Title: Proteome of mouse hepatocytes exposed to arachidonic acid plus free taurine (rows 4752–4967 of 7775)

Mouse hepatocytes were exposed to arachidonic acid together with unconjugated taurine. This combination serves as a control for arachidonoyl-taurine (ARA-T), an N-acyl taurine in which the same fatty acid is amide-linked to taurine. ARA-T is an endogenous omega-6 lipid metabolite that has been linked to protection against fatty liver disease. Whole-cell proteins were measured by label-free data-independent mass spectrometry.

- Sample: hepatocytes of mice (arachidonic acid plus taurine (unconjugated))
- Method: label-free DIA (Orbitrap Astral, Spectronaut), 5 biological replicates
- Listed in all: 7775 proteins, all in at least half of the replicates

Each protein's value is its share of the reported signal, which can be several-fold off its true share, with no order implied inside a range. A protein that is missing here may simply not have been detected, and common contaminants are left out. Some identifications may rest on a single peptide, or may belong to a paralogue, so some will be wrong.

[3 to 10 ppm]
- Aamp, Angio-associated migratory protein
- Aasdhppt, L-aminoadipate-semialdehyde dehydrogenase-phosphopantetheinyl transferase
- Abhd18, Protein ABHD18
- Actr10, Actin-related protein 10
- Adam17, Disintegrin and metalloproteinase domain-containing protein 17
- Adam9, Disintegrin and metalloproteinase domain-containing protein 9
- Adra1b, Alpha-1B adrenergic receptor
- Aen, Apoptosis-enhancing nuclease
- Aga, N(4)-(beta-N-acetylglucosaminyl)-L-asparaginase
- Agpat1, 1-acyl-sn-glycerol-3-phosphate acyltransferase alpha
- Ahcyl2, Putative adenosylhomocysteinase 3
- Amdhd2, N-acetylglucosamine-6-phosphate deacetylase
- Ankrd28, Serine/threonine-protein phosphatase 6 regulatory ankyrin repeat subunit A
- Aph1a, Gamma-secretase subunit APH-1A
- Appl1, DCC-interacting protein 13-alpha
- Arfrp1, ADP-ribosylation factor-related protein 1
- Arhgap21, Rho GTPase-activating protein 21
- Arhgap35, Rho GTPase-activating protein 35
- Arhgef10l, Rho guanine nucleotide exchange factor 10-like protein
- Armc8, Armadillo repeat-containing protein 8
- Arpp19, cAMP-regulated phosphoprotein 19
- Arvcf, Splicing regulator ARVCF
- Ascc1, Activating signal cointegrator 1 complex subunit 1
- Atg9a, Autophagy-related protein 9A
- B3GNT2, N-acetyllactosaminide beta-1,3-N-acetylglucosaminyltransferase 2
- Babam1, BRISC and BRCA1-A complex member 1
- Bcr, Breakpoint cluster region protein
- Bltp3b, Bridge-like lipid transfer protein family member 3B
- Brpf1, Peregrin
- C8a, Complement component C8 alpha chain
- Casp8, Caspase-8
- Ccnh, Cyclin-H
- Cct6b, T-complex protein 1 subunit zeta-2
- Cdk12, Cyclin-dependent kinase 12
- Cert1, Ceramide transfer protein
- Cfap20, Cilia- and flagella-associated protein 20
- Chd7, Chromodomain-helicase-DNA-binding protein 7
- Chka, Choline kinase alpha
- Chmp2b, Charged multivesicular body protein 2b
- Chmp6, Charged multivesicular body protein 6
- Ciapin1, Anamorsin
- Cirbp, Cold-inducible RNA-binding protein
- Cnot11, CCR4-NOT transcription complex subunit 11
- Cog3, Conserved oligomeric Golgi complex subunit 3
- Cog8, Conserved oligomeric Golgi complex subunit 8
- Commd5, COMM domain-containing protein 5
- Commd8, COMM domain-containing protein 8
- Cpne2, Copine-2
- Crybg1, Crystallin beta-gamma domain containing 1
- Cwc27, Spliceosome-associated protein CWC27 homolog
- Dab2, Disabled homolog 2
- Dcaf7, DDB1- and CUL4-associated factor 7
- Dhx57, Putative ATP-dependent RNA helicase DHX57
- Dlg3, Disks large homolog 3
- Dpysl3, Dihydropyrimidinase-related protein 3
- Eif2ak2, Interferon-induced, double-stranded RNA-activated protein kinase
- Eif4e3, Eukaryotic translation initiation factor 4E type 3
- Elmo3, Engulfment and cell motility protein 3
- Elp2, Elongator complex protein 2
- Eml2, Echinoderm microtubule-associated protein-like 2
- Eri3, ERI1 exoribonuclease 3
- Exd2, Exonuclease 3'-5' domain-containing protein 2
- Fam20c, Extracellular serine/threonine protein kinase FAM20C
- Fam91a1, Protein FAM91A1
- Fgf1, Fibroblast growth factor 1
- Fhip1b, FHF complex subunit HOOK-interacting protein 1B
- Fkbp9, Peptidyl-prolyl cis-trans isomerase FKBP9
- Gabpa, GA-binding protein alpha chain
- Galc, Galactocerebrosidase
- Galnt11, Polypeptide N-acetylgalactosaminyltransferase 11
- Gca, Grancalcin
- Gemin5, Gem-associated protein 5
- Ggh, Gamma-glutamyl hydrolase
- Ggt5, Glutathione hydrolase 5 proenzyme
- Gid8, Glucose-induced degradation protein 8 homolog
- Git2, ARF GTPase-activating protein GIT2
- Gpc4, Glypican-4
- Gpx7, Glutathione peroxidase 7
- Gsk3b, Glycogen synthase kinase-3 beta
- Gtf2e1, General transcription factor IIE subunit 1
- Gtf2f2, General transcription factor IIF subunit 2
- Gtf2h2, General transcription factor IIH subunit 2
- Gtf2h3, General transcription factor IIH subunit 3
- Gtpbp1, GTP-binding protein 1
- Hamp, Hepcidin
- Herc6, E3 ISG15--protein ligase Herc6
- Hexim1, Protein HEXIM1
- Hfe, Hereditary hemochromatosis protein homolog
- Hsbp1, Heat shock factor-binding protein 1
- Ifrd2, Interferon-related developmental regulator 2
- Iglon5, IgLON family member 5
- Igsf8, Immunoglobulin superfamily member 8
- Inpp5j, Phosphatidylinositol 4,5-bisphosphate 5-phosphatase A
- Lipe, Hormone-sensitive lipase
- Lmbrd2, G-protein coupled receptor-associated protein LMBRD2
- Lrg1, Leucine-rich HEV glycoprotein
- Lsm5, U6 snRNA-associated Sm-like protein LSm5
- Lum, Lumican
- Map7d1, MAP7 domain-containing protein 1
- Mark2, Serine/threonine-protein kinase MARK2
- Meak7, MTOR-associated protein MEAK7
- Med16, Mediator of RNA polymerase II transcription subunit 16
- Mettl15, 12S rRNA N(4)-cytidine methyltransferase METTL15
- Mif4gd, MIF4G domain-containing protein
- Minpp1, Multiple inositol polyphosphate phosphatase 1
- Mob1b, MOB kinase activator 1B
- Mpdz, Multiple PDZ domain protein
- Mre11, Double-strand break repair protein MRE11
- Mterf3, Transcription termination factor 3, mitochondrial
- Mtrf1, Peptide chain release factor 1, mitochondrial
- Naa35, N-alpha-acetyltransferase 35, NatC auxiliary subunit
- Naaa, N-acylethanolamine-hydrolyzing acid amidase
- Nat8f4, N-acetyltransferase 8 (GCN5-related) family member 4
- Ngrn, Neugrin
- Nhlrc2, NHL repeat-containing protein 2
- Niban1, Protein Niban 1
- Nob1, RNA-binding protein NOB1
- Noc3l, Nucleolar complex protein 3 homolog
- Nol10, Nucleolar protein 10
- Nop9, Nucleolar protein 9
- Npr2, Atrial natriuretic peptide receptor 2
- Nrdc, Nardilysin
- Nt5c2, Cytosolic purine 5'-nucleotidase
- Nudt13, NAD(P)H pyrophosphatase NUDT13, mitochondrial
- Nudt14, Uridine diphosphate glucose pyrophosphatase NUDT14
- Parp10, Protein mono-ADP-ribosyltransferase PARP10
- Parp16, Protein mono-ADP-ribosyltransferase PARP16
- Pcf11, Pre-mRNA cleavage complex 2 protein Pcf11
- Pcid2, PCI domain-containing protein 2
- Pdcd2, Programmed cell death protein 2
- Pde2a, cGMP-dependent 3',5'-cyclic phosphodiesterase
- Pet117, Protein PET117 homolog, mitochondrial
- Pex7, Peroxisomal targeting signal 2 receptor
- Phactr4, Phosphatase and actin regulator 4
- Pigw, Glucosaminyl-phosphatidylinositol-acyltransferase PIGW
- Pik3r4, Phosphoinositide 3-kinase regulatory subunit 4
- Pla1a, Phospholipase A1 member A
- Pla2g6, 85/88 kDa calcium-independent phospholipase A2
- Pomt1, Protein O-mannosyl-transferase 1
- Ppp1r21, Protein phosphatase 1 regulatory subunit 21
- Ppp2r5d, Serine/threonine-protein phosphatase 2A 56 kDa regulatory subunit
- Ppp4r2, Serine/threonine-protein phosphatase 4 regulatory subunit 2
- Ppp5c, Serine/threonine-protein phosphatase 5
- Prss3b, Serine protease 3B
- Psmg2, Proteasome assembly chaperone 2
- Psph, Phosphoserine phosphatase
- Ptpn23, Tyrosine-protein phosphatase non-receptor type 23
- Q80X32, UPF0461 protein C5orf24 homolog
- Rab20, Ras-related protein Rab-20
- Rab3gap1, Rab3 GTPase-activating protein catalytic subunit
- Rasip1, Ras-interacting protein 1
- Rbm34, RNA-binding protein 34
- Rnf13, E3 ubiquitin-protein ligase RNF13
- Rnf2, E3 ubiquitin-protein ligase RING2
- Rps6ka3, Ribosomal protein S6 kinase alpha-3
- Rrp1, Ribosomal RNA processing protein 1 homolog A
- Sbf2, Myotubularin-related protein 13
- Scyl3, Protein-associating with the carboxyl-terminal domain of ezrin
- Sdad1, Protein SDA1 homolog
- Septin6, Septin-6
- Serinc5, Serine incorporator 5
- Serpinb9, Leukocyte elastase inhibitor
- Sh2b1, SH2B adapter protein 1
- Sh3glb2, Endophilin-B2
- Slc12a2, Solute carrier family 12 member 2
- Slc22a5, Organic cation/carnitine transporter 2
- Slc25a35, Solute carrier family 25 member 35
- Slc25a37, Mitoferrin-1
- Slc43a1, Large neutral amino acids transporter small subunit 3
- Slc46a1, Proton-coupled folate transporter
- Slc49a4, Solute carrier family 49 member 4
- Slc7a5, Large neutral amino acids transporter small subunit 1
- Slc8b1, Mitochondrial sodium/calcium exchanger protein
- Slpi, Antileukoproteinase
- Slx9, Ribosome biogenesis protein SLX9 homolog
- Smim7, Small integral membrane protein 7
- Snx14, Sorting nexin-14
- Snx7, Sorting nexin-7
- Spout1, 28S rRNA (uridine-N(3))-methyltransferase
- Srek1, Splicing regulatory glutamine/lysine-rich protein 1
- Ssu72, RNA polymerase II subunit A C-terminal domain phosphatase SSU72
- Stab1, Stabilin-1
- Stambp, STAM-binding protein
- Stx6, Syntaxin-6
- Taf6, Transcription initiation factor TFIID subunit 6
- Taok1, Serine/threonine-protein kinase TAO1
- Tbc1d17, TBC1 domain family member 17
- Tbc1d24, TBC1 domain family member 24
- Thap11, THAP domain-containing protein 11
- Thumpd1, THUMP domain-containing protein 1
- Tlr2, Toll-like receptor 2
- Tm7sf3, Transmembrane 7 superfamily member 3
- Tmcc1, Transmembrane and coiled-coil domains protein 1
- Tmem106a, Transmembrane protein 106A
- Tmem165, Putative divalent cation/proton antiporter TMEM165
- Tmem175, Endosomal/lysosomal proton channel TMEM175
- Tmem41a, Transmembrane protein 41A
- Tpk1, Thiamine pyrophosphokinase 1
- Tram2, Translocating chain-associated membrane protein 2
- Trim42, Tripartite motif-containing protein 42
- Trmt2a, tRNA (uracil-5-)-methyltransferase homolog A
- Txlna, Alpha-taxilin
- Txnip, Thioredoxin-interacting protein
- Uba52, Ubiquitin-ribosomal protein eL40 fusion protein
- Uba6, Ubiquitin-like modifier-activating enzyme 6
- Ugcg, Ceramide glucosyltransferase
- Ugt2a1, UDP-glucuronosyltransferase 2A1
- Uqcc5, Ubiquinol-cytochrome c reductase complex assembly factor 5
- Vamp5, Vesicle-associated membrane protein 5
- Virma, Protein virilizer homolog
- Vps39, Vam6/Vps39-like protein
- Vps41, Vacuolar protein sorting-associated protein 41 homolog
- Vps51, Vacuolar protein sorting-associated protein 51 homolog
- Zdhhc6, Palmitoyltransferase ZDHHC6
- Zhx1, Zinc fingers and homeoboxes protein 1
- Znf593, Zinc finger protein 593